**BBOX1, Gamma-butyrobetaine hydroxylase in Gallus gallus [E1BXI0]**

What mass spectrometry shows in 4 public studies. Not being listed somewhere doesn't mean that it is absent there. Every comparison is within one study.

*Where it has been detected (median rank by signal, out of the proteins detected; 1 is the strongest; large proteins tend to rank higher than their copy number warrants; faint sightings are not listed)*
- liver: #820 of 3300 (2 studies, 650 to 990)
- chondrogenic micromass culture: #2700 of 5900 (1 study)

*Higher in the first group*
- chondrogenic micromass cultures from chicken embryonic limb bud chondroprogenitor cells | day 15 vs day 1 of chondrogenic culture | 1.8x (n=3)
- chondrogenic micromass cultures from chicken embryonic limb bud chondroprogenitor cells | day 6 vs day 1 of chondrogenic culture | 4.8x (n=3)

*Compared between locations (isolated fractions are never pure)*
- Gallus gallus embryo cells | migrasomes (trypsin) vs cell body | 3.9x higher (n=2)